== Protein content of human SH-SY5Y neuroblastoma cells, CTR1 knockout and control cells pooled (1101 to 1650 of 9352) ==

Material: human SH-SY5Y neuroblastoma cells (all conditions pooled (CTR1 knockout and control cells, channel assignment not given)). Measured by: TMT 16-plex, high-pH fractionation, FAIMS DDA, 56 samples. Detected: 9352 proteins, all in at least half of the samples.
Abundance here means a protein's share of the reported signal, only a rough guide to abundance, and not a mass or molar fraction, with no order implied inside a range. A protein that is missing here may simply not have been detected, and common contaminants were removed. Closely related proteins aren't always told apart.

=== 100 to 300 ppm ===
  ACSL1, Long-chain-fatty-acid--CoA ligase 1
  ACSL3, Fatty acid CoA ligase Acsl3
  ADD1, Alpha-adducin
  ADK, Adenosine kinase
  ADRM1, Proteasomal ubiquitin receptor ADRM1
  AGK, Acylglycerol kinase, mitochondrial
  AHCYL1, S-adenosylhomocysteine hydrolase-like protein 1
  AIFM1, Apoptosis-inducing factor 1, mitochondrial
  AIMP2, Aminoacyl tRNA synthase complex-interacting multifunctional protein 2
  AKAP13, A-kinase anchor protein 13
  AKAP17A, A-kinase anchor protein 17A
  AKR1C3, Aldo-keto reductase family 1 member C3
  AKT3, RAC-gamma serine/threonine-protein kinase
  ANP32B, Acidic leucine-rich nuclear phosphoprotein 32 family member B
  ANXA11, Annexin A11
  ANXA7, Annexin A7
  AP2A2, AP-2 complex subunit alpha-2
  AP3M1, AP-3 complex subunit mu-1
  APRT, Adenine phosphoribosyltransferase
  ARF3, ADP-ribosylation factor 3
  ARHGAP1, Rho GTPase-activating protein 1
  ARHGAP35, Rho GTPase-activating protein 35
  ARHGEF7, Rho guanine nucleotide exchange factor 7
  ARID1B, AT-rich interactive domain-containing protein 1B
  ARID2, AT-rich interactive domain-containing protein 2
  ARPC1B, Actin-related protein 2/3 complex subunit 1B
  ARPC4, Actin-related protein 2/3 complex subunit 4
  ARPC5, Actin-related protein 2/3 complex subunit 5
  ASAH1, Acid ceramidase
  ASH2L, Set1/Ash2 histone methyltransferase complex subunit ASH2
  ASPH, Aspartyl/asparaginyl beta-hydroxylase
  ATL3, Atlastin-3
  ATP5PB, ATP synthase peripheral stalk subunit b, mitochondrial
  ATP6V1B2, V-type proton ATPase subunit B, brain isoform
  ATP6V1C1, V-type proton ATPase subunit C 1
  ATP6V1H, V-type proton ATPase subunit H
  ATP7A, Copper-transporting ATPase 1
  BAG2, BAG family molecular chaperone regulator 2
  BAG6, Large proline-rich protein BAG6
  BCAT1, Branched-chain-amino-acid aminotransferase, cytosolic
  BICD2, Protein bicaudal D homolog 2
  BLMH, Bleomycin hydrolase
  BOD1L1, Biorientation of chromosomes in cell division protein 1-like 1
  BOLA2, BolA-like protein 2
  BOP1, Ribosome biogenesis protein BOP1
  BRD4, Bromodomain-containing protein 4
  BRIX1, Ribosome biogenesis protein BRX1 homolog
  BROX, BRO1 domain-containing protein BROX
  BTAF1, TATA-binding protein-associated factor 172
  BTF3, Transcription factor BTF3
  BYSL, Bystin
  C11orf96, Uncharacterized protein C11orf96
  CAB39, Calcium-binding protein 39
  CACNA2D1, Voltage-dependent calcium channel subunit alpha-2/delta-1
  CALD1, Caldesmon
  CAMK4, Calcium/calmodulin-dependent protein kinase type IV
  CAMSAP1, Calmodulin-regulated spectrin-associated protein 1
  CAMSAP2, Calmodulin-regulated spectrin-associated protein 2
  CAPNS1, Calpain small subunit 1
  CARM1, Histone-arginine methyltransferase CARM1
  CASP3, Caspase-3
  CAST, Calpastatin
  CAT, Catalase
  CCDC25, Coiled-coil domain-containing protein 25
  CCDC6, Coiled-coil domain-containing protein 6
  CDK13, Cyclin-dependent kinase 13
  CDK5, Cyclin-dependent kinase 5
  CDK6, Cyclin-dependent kinase 6
  CEP97, Centrosomal protein of 97 kDa
  CERT1, Ceramide transfer protein
  CHCHD3, MICOS complex subunit MIC19
  CHD1L, Chromodomain-helicase-DNA-binding protein 1-like
  CHD8, Chromodomain-helicase-DNA-binding protein 8
  CHMP1A, Charged multivesicular body protein 1a
  CKB, Creatine kinase B-type
  CLINT1, Clathrin interactor 1
  CLPB, Mitochondrial disaggregase
  CLPX, ATP-dependent clpX-like chaperone, mitochondrial
  CMBL, Carboxymethylenebutenolidase homolog
  COPE, Coatomer subunit epsilon
  COPS2, COP9 signalosome complex subunit 2
  COPS3, COP9 signalosome complex subunit 3
  COX4I1, Cytochrome c oxidase subunit 4 isoform 1, mitochondrial
  COX5A, Cytochrome c oxidase subunit 5A, mitochondrial
  CPNE1, Copine-1
  CPSF3, Cleavage and polyadenylation specificity factor subunit 3
  CPT2, Carnitine O-palmitoyltransferase 2, mitochondrial
  CRACD, Capping protein-inhibiting regulator of actin dynamics
  CSK, Tyrosine-protein kinase CSK
  CSNK2A2, Casein kinase II subunit alpha'
  CSNK2B, Casein kinase II subunit beta
  CSRP2, Cysteine and glycine-rich protein 2
  CSTF3, Cleavage stimulation factor subunit 3
  CTSB, Cathepsin B
  CUX1, Homeobox protein cut-like 1
  CWC22, Pre-mRNA-splicing factor CWC22 homolog
  CYGB, Cytoglobin
  CYRIB, CYFIP-related Rac1 interactor B
  DBNL, Drebrin-like protein
  DCPS, m7GpppX diphosphatase
  DDAH1, N(G),N(G)-dimethylarginine dimethylaminohydrolase 1
  DDC, Aromatic-L-amino-acid decarboxylase
  DDX10, Probable ATP-dependent RNA helicase DDX10
  DDX24, ATP-dependent RNA helicase DDX24
  DDX41, Probable ATP-dependent RNA helicase DDX41
  DDX6, Probable ATP-dependent RNA helicase DDX6
  DHRS7, Dehydrogenase/reductase SDR family member 7
  DHX16, Pre-mRNA-splicing factor ATP-dependent RNA helicase DHX16
  DHX29, ATP-dependent RNA helicase DHX29
  DIABLO, Diablo IAP-binding mitochondrial protein
  DIS3L2, DIS3-like exonuclease 2
  DNAAF5, Dynein axonemal assembly factor 5
  DNAJA2, DnaJ homolog subfamily A member 2
  DNAJC19, Mitochondrial import inner membrane translocase subunit TIM14
  DNAJC2, DnaJ homolog subfamily C member 2
  DNAJC3, DnaJ homolog subfamily C member 3
  DNAJC8, DnaJ homolog subfamily C member 8
  DNAJC9, DnaJ homolog subfamily C member 9
  DNTTIP2, Deoxynucleotidyltransferase terminal-interacting protein 2
  DPM1, Dolichol-phosphate mannosyltransferase subunit 1
  DSTN, Destrin
  DYNC1I2, Cytoplasmic dynein 1 intermediate chain 2
  DYNC1LI2, Cytoplasmic dynein 1 light intermediate chain 2
  DYNLL1, Dynein light chain 1, cytoplasmic
  EBNA1BP2, Probable rRNA-processing protein EBP2
  ECH1, Delta(3,5)-Delta(2,4)-dienoyl-CoA isomerase, mitochondrial
  EDC4, Enhancer of mRNA-decapping protein 4
  EDF1, Endothelial differentiation-related factor 1
  EEA1, Early endosome antigen 1
  EHD1, EH domain-containing protein 1
  EHMT2, Histone-lysine N-methyltransferase EHMT2
  EIF2AK2, Interferon-induced, double-stranded RNA-activated protein kinase
  EIF2B1, Translation initiation factor eIF2B subunit alpha
  EIF2B3, Translation initiation factor eIF2B subunit gamma
  EIF2B4, Translation initiation factor eIF2B subunit delta
  EIF3M, Eukaryotic translation initiation factor 3 subunit M
  EIF4E, Eukaryotic translation initiation factor 4E
  ELAC2, Zinc phosphodiesterase ELAC protein 2
  ELMO1, Engulfment and cell motility protein 1
  ELOB, Elongin-B
  ELP2, Elongator complex protein 2
  EMC1, ER membrane protein complex subunit 1
  ENO2, Gamma-enolase
  EPS15, Epidermal growth factor receptor substrate 15
  EPS15L1, Epidermal growth factor receptor substrate 15-like 1
  ERP44, Endoplasmic reticulum resident protein 44
  ETFB, Electron transfer flavoprotein subunit beta
  EXOC2, Exocyst complex component 2
  EXOC4, Exocyst complex component 4
  EXOC5, Exocyst complex component 5
  EXOC7, Exocyst complex component 7
  EXOC8, Exocyst complex component 8
  FAF2, FAS-associated factor 2
  FAM120A, Constitutive coactivator of PPAR-gamma-like protein 1
  FHL1, Four and a half LIM domains protein 1
  FHOD1, FH1/FH2 domain-containing protein 1
  FKBP10, Peptidyl-prolyl cis-trans isomerase FKBP10
  FKBP3, Peptidyl-prolyl cis-trans isomerase FKBP3
  FKBP5, Peptidyl-prolyl cis-trans isomerase FKBP5
  FLNC, Filamin-C
  FLOT1, Flotillin-1
  FLOT2, Flotillin-2
  FMNL2, Formin-like protein 2
  FNDC3A, Fibronectin type-III domain-containing protein 3A
  FTO, Alpha-ketoglutarate-dependent dioxygenase FTO
  G3BP1, Ras GTPase-activating protein-binding protein 1
  G3BP2, Ras GTPase-activating protein-binding protein 2
  GAA, Lysosomal alpha-glucosidase
  GCC2, GRIP and coiled-coil domain-containing protein 2
  GEMIN4, Gem-associated protein 4
  GET3, ATPase GET3
  GGCT, Gamma-glutamylcyclotransferase
  GLS, Glutaminase kidney isoform, mitochondrial
  GNA13, Guanine nucleotide-binding protein subunit alpha-13
  GNAI2, Guanine nucleotide-binding protein G(i) subunit alpha-2
  GNAQ, Guanine nucleotide-binding protein G(q) subunit alpha
  GNB4, Guanine nucleotide-binding protein subunit beta-4
  GNL1, Guanine nucleotide-binding protein-like 1
  GNL2, Nucleolar GTP-binding protein 2
  GNL3, Guanine nucleotide-binding protein-like 3
  GNL3L, Guanine nucleotide-binding protein-like 3-like protein
  GNPDA1, Glucosamine-6-phosphate deaminase 1
  GOLGA2, Golgin subfamily A member 2
  GPD1L, Glycerol-3-phosphate dehydrogenase 1-like protein
  GPKOW, G-patch domain and KOW motifs-containing protein
  GPS1, COP9 signalosome complex subunit 1
  GPX4, Phospholipid hydroperoxide glutathione peroxidase GPX4
  GSK3B, Glycogen synthase kinase-3 beta
  GSPT1, Eukaryotic peptide chain release factor GTP-binding subunit ERF3A
  GSTM2, Glutathione S-transferase Mu 2
  GTF2F2, General transcription factor IIF subunit 2
  GTF3C3, General transcription factor 3C polypeptide 3
  GTF3C4, General transcription factor 3C polypeptide 4
  GTF3C5, General transcription factor 3C polypeptide 5
  HBS1L, HBS1-like protein
  HDGFL2, Hepatoma-derived growth factor-related protein 2
  HEXB, Beta-hexosaminidase subunit beta
  HM13, Signal peptide peptidase
  HMGA1, High mobility group protein HMG-I/HMG-Y
  HMGB2, High mobility group protein B2
  HPRT1, Hypoxanthine-guanine phosphoribosyltransferase
  HSDL2, Hydroxysteroid dehydrogenase-like protein 2
  HSPBP1, Hsp70-binding protein 1
  HTT, Huntingtin
  IDH3B, Isocitrate dehydrogenase [NAD] subunit beta, mitochondrial
  IGF1R, Insulin-like growth factor 1 receptor
  ILKAP, Integrin-linked kinase-associated serine/threonine phosphatase 2C
  IMPA1, Inositol monophosphatase 1
  IQGAP2, Ras GTPase-activating-like protein IQGAP2
  IST1, IST1 homolog
  ISYNA1, Inositol-3-phosphate synthase 1
  ITGAV, Integrin alpha-V
  IVD, Isovaleryl-CoA dehydrogenase, mitochondrial
  IVNS1ABP, Influenza virus NS1A-binding protein
  JPT2, Jupiter microtubule associated homolog 2
  KDM3B, Lysine-specific demethylase 3B
  KIF13B, Kinesin-like protein KIF13B
  KIF14, Kinesin-like protein KIF14
  KIF15, Kinesin-like protein KIF15
  KMT2A, Histone-lysine N-methyltransferase 2A
  KPNA1, Importin subunit alpha-5
  KRR1, KRR1 small subunit processome component homolog
  KYAT3, Kynurenine--oxoglutarate transaminase 3
  LAMC1, Laminin subunit gamma-1
  LARP7, La-related protein 7
  LARS2, Leucine--tRNA ligase, mitochondrial
  LRPAP1, Alpha-2-macroglobulin receptor-associated protein
  LRRC40, Leucine-rich repeat-containing protein 40
  LRRC47, Leucine-rich repeat-containing protein 47
  LRRFIP1, Leucine-rich repeat flightless-interacting protein 1
  LSS, Lanosterol synthase
  LTN1, E3 ubiquitin-protein ligase listerin
  LYN, Tyrosine-protein kinase Lyn
  LYPLA2, Acyl-protein thioesterase 2
  MAB21L2, Protein mab-21-like 2
  MAD1L1, Mitotic spindle assembly checkpoint protein MAD1
  MAGED1, Melanoma-associated antigen D1
  MAP2K6, Dual specificity mitogen-activated protein kinase kinase 6
  MARCKSL1, MARCKS-related protein
  MAT2B, Methionine adenosyltransferase 2 subunit beta
  MCCC2, Methylcrotonoyl-CoA carboxylase beta chain, mitochondrial
  MCTS1, Malignant T-cell-amplified sequence 1
  MDC1, Mediator of DNA damage checkpoint protein 1
  ME1, NADP-dependent malic enzyme
  MESD, LRP chaperone MESD
  MFAP1, Microfibrillar-associated protein 1
  MICAL3, [F-actin]-monooxygenase MICAL3
  MIF, Macrophage migration inhibitory factor
  MLEC, Malectin
  MOGS, Mannosyl-oligosaccharide glucosidase
  MON2, Protein MON2 homolog
  MORC2, ATPase MORC2
  MPHOSPH10, U3 small nucleolar ribonucleoprotein protein MPP10
  MPRIP, Myosin phosphatase Rho-interacting protein
  MPST, 3-mercaptopyruvate sulfurtransferase
  MRPL11, Large ribosomal subunit protein uL11m
  MRPL13, Large ribosomal subunit protein uL13m
  MRPL3, Large ribosomal subunit protein uL3m
  MRPL37, Large ribosomal subunit protein mL37
  MRPL39, Large ribosomal subunit protein mL39
  MRPS27, Small ribosomal subunit protein mS27
  MRPS9, Small ribosomal subunit protein uS9m
  MT-CO2, Cytochrome c oxidase subunit 2
  MTAP, S-methyl-5'-thioadenosine phosphorylase
  MTDH, Protein LYRIC
  MTR, Methionine synthase
  MYCBP2, E3 ubiquitin-protein ligase MYCBP2
  MYO18A, Unconventional myosin-XVIIIa
  NAA10, N-alpha-acetyltransferase 10
  NAA25, N-alpha-acetyltransferase 25, NatB auxiliary subunit
  NAE1, NEDD8-activating enzyme E1 regulatory subunit
  NAP1L1, Nucleosome assembly protein 1-like 1
  NAPA, Alpha-soluble NSF attachment protein
  NCAM1, Neural cell adhesion molecule 1
  NCAPD3, Condensin-2 complex subunit D3
  NCBP1, Nuclear cap-binding protein subunit 1
  NCBP2, Nuclear cap-binding protein subunit 2
  NCOA5, Nuclear receptor coactivator 5
  NDC80, Kinetochore protein NDC80 homolog
  NDUFA10, NADH dehydrogenase [ubiquinone] 1 alpha subcomplex subunit 10, mitochondrial
  NDUFA4, Cytochrome c oxidase subunit NDUFA4
  NDUFB10, NADH dehydrogenase [ubiquinone] 1 beta subcomplex subunit 10
  NDUFS2, NADH dehydrogenase [ubiquinone] iron-sulfur protein 2, mitochondrial
  NEK9, Serine/threonine-protein kinase Nek9
  NEMF, Ribosome quality control complex subunit NEMF
  NF1, Neurofibromin
  NHLRC2, NHL repeat-containing protein 2
  NIPSNAP1, Protein NipSnap homolog 1
  NIT2, Omega-amidase NIT2
  NMT1, Glycylpeptide N-tetradecanoyltransferase 1
  NOL10, Nucleolar protein 10
  NOL11, Nucleolar protein 11
  NOL6, Nucleolar protein 6
  NOP14, Nucleolar protein 14
  NRDC, Nardilysin
  NSD2, Histone-lysine N-methyltransferase NSD2
  NSDHL, Sterol-4-alpha-carboxylate 3-dehydrogenase, decarboxylating
  NSFL1C, NSFL1 cofactor p47
  NUP188, Nucleoporin NUP188
  NUP54, Nucleoporin p54
  NUP85, Nuclear pore complex protein Nup85
  NUTF2, Nuclear transport factor 2
  OCRL, Inositol polyphosphate 5-phosphatase OCRL
  OSBPL8, Oxysterol-binding protein-related protein 8
  OTUB1, Ubiquitin thioesterase OTUB1
  OXCT1, Succinyl-CoA:3-ketoacid coenzyme A transferase 1, mitochondrial
  P3H1, Prolyl 3-hydroxylase 1
  P4HA1, Prolyl 4-hydroxylase subunit alpha-1
  PABPN1, Polyadenylate-binding protein 2
  PAFAH1B3, Platelet-activating factor acetylhydrolase IB subunit alpha1
  PAK1IP1, p21-activated protein kinase-interacting protein 1
  PALLD, Palladin
  PALS2, Protein PALS2
  PBK, Lymphokine-activated killer T-cell-originated protein kinase
  PCID2, PCI domain-containing protein 2
  PCMT1, Protein-L-isoaspartate(D-aspartate) O-methyltransferase
  PCYOX1, Prenylcysteine oxidase 1
  PDCD10, Programmed cell death protein 10
  PDLIM5, PDZ and LIM domain protein 5
  PFDN2, Prefoldin subunit 2
  PFDN6, Prefoldin subunit 6
  PGLS, 6-phosphogluconolactonase
  PHF3, PHD finger protein 3
  PHF6, PHD finger protein 6
  PHYHIPL, Phytanoyl-CoA hydroxylase-interacting protein-like
  PIK3C2A, Phosphatidylinositol 4-phosphate 3-kinase C2 domain-containing subunit alpha
  PITRM1, Presequence protease, mitochondrial
  PLCB3, 1-phosphatidylinositol 4,5-bisphosphate phosphodiesterase beta-3
  PLIN3, Perilipin-3
  PLOD1, Procollagen-lysine,2-oxoglutarate 5-dioxygenase 1
  PMM2, Phosphomannomutase 2
  PMPCB, Mitochondrial-processing peptidase subunit beta
  POLR1A, DNA-directed RNA polymerase I subunit RPA1
  POLR1B, DNA-directed RNA polymerase I subunit RPA2
  POLR2E, DNA-directed RNA polymerases I, II, and III subunit RPABC1
  POLR3B, DNA-directed RNA polymerase III subunit RPC2
  POP1, Ribonucleases P/MRP protein subunit POP1
  PPAN, Suppressor of SWI4 1 homolog
  PPIH, Peptidyl-prolyl cis-trans isomerase H
  PPIL1, Peptidyl-prolyl cis-trans isomerase-like 1
  PPIP5K2, Inositol hexakisphosphate and diphosphoinositol-pentakisphosphate kinase 2
  PPM1B, Protein phosphatase 1B
  PPP1R10, Serine/threonine-protein phosphatase 1 regulatory subunit 10
  PPP2R2A, Serine/threonine-protein phosphatase 2A 55 kDa regulatory subunit B alpha isoform
  PPP2R5D, Serine/threonine-protein phosphatase 2A 56 kDa regulatory subunit delta isoform
  PPP4R3A, Serine/threonine-protein phosphatase 4 regulatory subunit 3A
  PPP6C, Serine/threonine-protein phosphatase 6 catalytic subunit
  PPP6R3, Serine/threonine-protein phosphatase 6 regulatory subunit 3
  PRKACB, cAMP-dependent protein kinase catalytic subunit beta
  PRKAR2A, cAMP-dependent protein kinase type II-alpha regulatory subunit
  PRKRA, Interferon-inducible double-stranded RNA-dependent protein kinase activator A
  PROX1, Prospero homeobox protein 1
  PRPF3, U4/U6 small nuclear ribonucleoprotein Prp3
  PRPF31, U4/U6 small nuclear ribonucleoprotein Prp31
  PRPSAP2, Phosphoribosyl pyrophosphate synthase-associated protein 2
  PSMA2, Proteasome subunit alpha type-2
  PSMA7, Proteasome subunit alpha type-7
  PSMB2, Proteasome subunit beta type-2
  PSMB3, Proteasome subunit beta type-3
  PSMB5, Proteasome subunit beta type-5
  PSMD14, 26S proteasome non-ATPase regulatory subunit 14
  PSMD5, 26S proteasome non-ATPase regulatory subunit 5
  PSMD7, 26S proteasome non-ATPase regulatory subunit 7
  PSME2, Proteasome activator complex subunit 2
  PSME4, Proteasome activator complex subunit 4
  PSPC1, Paraspeckle component 1
  PTCD3, Small ribosomal subunit protein mS39
  PTK2, Focal adhesion kinase 1
  PTPN1, Tyrosine-protein phosphatase non-receptor type 1
  PUM1, Pumilio homolog 1
  PUM3, Pumilio homolog 3
  PUS7, Pseudouridylate synthase 7 homolog
  PXDN, Peroxidasin homolog
  PYCR1, Pyrroline-5-carboxylate reductase 1, mitochondrial
  PYCR2, Pyrroline-5-carboxylate reductase 2
  QNG1, Queuosine 5'-phosphate N-glycosylase/hydrolase
  RAB13, Ras-related protein Rab-13
  RAB14, Ras-related protein Rab-14
  RAB2A, Ras-related protein Rab-2A
  RAB35, Ras-related protein Rab-35
  RAB5C, Ras-related protein Rab-5C
  RABEP1, Rab GTPase-binding effector protein 1
  RABGAP1, Rab GTPase-activating protein 1
  RAC1, Ras-related C3 botulinum toxin substrate 1
  RAD21, Double-strand-break repair protein rad21 homolog
  RAD23B, UV excision repair protein RAD23 homolog B
  RALGAPA1, Ral GTPase-activating protein subunit alpha-1
  RALGAPB, Ral GTPase-activating protein subunit beta
  RANGAP1, Ran GTPase-activating protein 1
  RAP1GDS1, Rap1 GTPase-GDP dissociation stimulator 1
  RASA4, Ras GTPase-activating protein 4
  RBBP7, Histone-binding protein RBBP7
  RBM10, RNA-binding protein 10
  RBM22, Pre-mRNA-splicing factor RBM22
  RBM26, RNA-binding protein 26
  RBM6, RNA-binding protein 6
  RBM8A, RNA-binding protein 8A
  RCC1, Regulator of chromosome condensation
  RCN1, Reticulocalbin-1
  RCN2, Reticulocalbin-2
  RELA, Transcription factor p65
  RFC3, Replication factor C subunit 3
  RFC4, Replication factor C subunit 4
  RFC5, Replication factor C subunit 5
  RIC8A, Chaperone Ric-8A
  RNF214, RING finger protein 214
  RNF40, E3 ubiquitin-protein ligase BRE1B
  RPL15, Large ribosomal subunit protein eL15
  RPL22L1, Ribosomal protein eL22-like
  RPL29, Large ribosomal subunit protein eL29
  RPL35, Large ribosomal subunit protein uL29
  RPL37, Large ribosomal subunit protein eL37
  RPL37A, Large ribosomal subunit protein eL43
  RPS24, Small ribosomal subunit protein eS24
  RPS25, Small ribosomal subunit protein eS25
  RPS27, Small ribosomal subunit protein eS27
  RPS28, Small ribosomal subunit protein eS28
  RRM2, Ribonucleoside-diphosphate reductase subunit M2
  RRP1B, Ribosomal RNA processing protein 1 homolog B
  RTN4, Reticulon-4
  S100A11, Protein S100-A11
  SAMM50, Sorting and assembly machinery component 50 homolog
  SAP18, Histone deacetylase complex subunit SAP18
  SARM1, NAD(+) hydrolase SARM1
  SATB1, DNA-binding protein SATB1
  SCAF8, SR-related and CTD-associated factor 8
  SCFD1, Sec1 family domain-containing protein 1
  SCYL2, SCY1-like protein 2
  SDHB, Succinate dehydrogenase [ubiquinone] iron-sulfur subunit, mitochondrial
  SEC13, Protein SEC13 homolog
  SEC22B, Vesicle-trafficking protein SEC22b
  SEC24D, Protein transport protein Sec24D
  SEC63, Translocation protein SEC63 homolog
  SERPINB6, Serpin B6
  SET, Protein SET
  SF1, Splicing factor 1
  SFXN1, Sideroflexin-1
  SH3BGRL3, SH3 domain-binding glutamic acid-rich-like protein 3
  SKIC2, Superkiller complex protein 2
  SKIC8, Superkiller complex protein 8
  SLC25A11, Mitochondrial 2-oxoglutarate/malate carrier protein
  SLIRP, SRA stem-loop-interacting RNA-binding protein, mitochondrial
  SMARCD1, SWI/SNF-related matrix-associated actin-dependent regulator of chromatin subfamily D member 1
  SMARCD2, SWI/SNF-related matrix-associated actin-dependent regulator of chromatin subfamily D member 2
  SMU1, WD40 repeat-containing protein SMU1
  SNRPA1, U2 small nuclear ribonucleoprotein A'
  SNX1, Sorting nexin-1
  SNX2, Sorting nexin-2
  SOD1, Superoxide dismutase [Cu-Zn]
  SPECC1L, Cytospin-A
  SPEN, Msx2-interacting protein
  SRRM1, Serine/arginine repetitive matrix protein 1
  SRSF10, Serine/arginine-rich splicing factor 10
  STAU1, Double-stranded RNA-binding protein Staufen homolog 1
  STAU2, Double-stranded RNA-binding protein Staufen homolog 2
  STK26, Serine/threonine-protein kinase 26
  STRBP, Spermatid perinuclear RNA-binding protein
  STRN, Striatin
  STUB1, E3 ubiquitin-protein ligase CHIP
  STXBP1, Syntaxin-binding protein 1
  SUB1, Activated RNA polymerase II transcriptional coactivator p15
  SURF6, Surfeit locus protein 6
  SYAP1, Synapse-associated protein 1
  SYNM, Synemin
  TAGLN3, Transgelin-3
  TARS2, Threonine--tRNA ligase, mitochondrial
  TASOR, Protein TASOR
  TBC1D5, TBC1 domain family member 5
  TBRG4, FAST kinase domain-containing protein 4
  TCEA1, Transcription elongation factor A protein 1
  TFAM, Transcription factor A, mitochondrial
  TFAP2B, Transcription factor AP-2-beta
  TFG, Protein TFG
  TFIP11, Tuftelin-interacting protein 11
  THOC3, THO complex subunit 3
  THOC5, THO complex subunit 5
  THYN1, Thymocyte nuclear protein 1
  TMED2, Transmembrane emp24 domain-containing protein 2
  TMEM43, Transmembrane protein 43
  TMOD1, Tropomodulin-1
  TNKS1BP1, 182 kDa tankyrase-1-binding protein
  TNPO3, Transportin-3
  TOMM34, Mitochondrial import receptor subunit TOM34
  TOMM5, Mitochondrial import receptor subunit TOM5 homolog
  TOR1AIP1, Torsin-1A-interacting protein 1
  TPMT, Thiopurine S-methyltransferase
  TPX2, Targeting protein for Xklp2
  TRIM25, E3 ubiquitin/ISG15 ligase TRIM25
  TRIO, Triple functional domain protein
  TRIP11, Thyroid receptor-interacting protein 11
  TRIP13, Pachytene checkpoint protein 2 homolog
  TRMT1L, tRNA (guanine(27)-N(2))-dimethyltransferase
  TRMT6, tRNA (adenine(58)-N(1))-methyltransferase non-catalytic subunit TRM6
  TSFM, Elongation factor Ts, mitochondrial
  TTC1, Tetratricopeptide repeat protein 1
  TUBB2B, Tubulin beta-2B chain
  TXLNA, Alpha-taxilin
  TXN, Thioredoxin
  TXNDC12, Thioredoxin domain-containing protein 12
  UBE2I, SUMO-conjugating enzyme UBC9
  UBE2K, Ubiquitin-conjugating enzyme E2 K
  UBE2L3, Ubiquitin-conjugating enzyme E2 L3
  UBE2M, NEDD8-conjugating enzyme Ubc12
  UBE3A, Ubiquitin-protein ligase E3A
  UBR7, Putative E3 ubiquitin-protein ligase UBR7
  UFL1, E3 UFM1-protein ligase 1
  UGDH, UDP-glucose 6-dehydrogenase
  UHRF1, E3 ubiquitin-protein ligase UHRF1
  UNC5C, Netrin receptor UNC5C
  UQCRC1, Cytochrome b-c1 complex subunit 1, mitochondrial
  USP10, Ubiquitin carboxyl-terminal hydrolase 10
  USP15, Ubiquitin carboxyl-terminal hydrolase 15
  USP39, Ubiquitin carboxyl-terminal hydrolase 39
  USP48, Ubiquitin carboxyl-terminal hydrolase 48
  UTP11, Probable U3 small nucleolar RNA-associated protein 11
  UTP14A, U3 small nucleolar RNA-associated protein 14 homolog A
  UTP15, U3 small nucleolar RNA-associated protein 15 homolog
  UTP25, U3 small nucleolar RNA-associated protein 25 homolog
  UTP4, U3 small nucleolar RNA-associated protein 4 homolog
  UTP6, U3 small nucleolar RNA-associated protein 6 homolog
  VAC14, Protein VAC14 homolog
  VAPA, Vesicle-associated membrane protein-associated protein A
  VAPB, Vesicle-associated membrane protein-associated protein B/C
  VAT1, Synaptic vesicle membrane protein VAT-1 homolog
  VAV2, Guanine nucleotide exchange factor VAV2
  VCPIP1, Deubiquitinating protein VCPIP1
  VIRMA, Protein virilizer homolog
  VPS13A, Intermembrane lipid transfer protein VPS13A
  VPS29, Vacuolar protein sorting-associated protein 29
  VPS33B, Vacuolar protein sorting-associated protein 33B
  VPS4B, Vacuolar protein sorting-associated protein 4B
  WASHC4, WASH complex subunit 4
  WBP11, WW domain-binding protein 11
  WDR11, WD repeat-containing protein 11
  WDR12, Ribosome biogenesis protein WDR12
  WDR44, WD repeat-containing protein 44
  WDR75, WD repeat-containing protein 75
  WDR82, WD repeat-containing protein 82
  WNK1, Serine/threonine-protein kinase WNK1
  YME1L1, ATP-dependent zinc metalloprotease YME1L1
  ZC3H13, Zinc finger CCCH domain-containing protein 13
  ZC3H15, Zinc finger CCCH domain-containing protein 15
  ZC3H18, Zinc finger CCCH domain-containing protein 18
  ZMYM4, Zinc finger MYM-type protein 4
  ZNF326, DBIRD complex subunit ZNF326
  ZNF462, Zinc finger protein 462
  ZNF512, Zinc finger protein 512
  ZPR1, Zinc finger protein ZPR1
  ZW10, Centromere/kinetochore protein zw10 homolog
  ZYX, Zyxin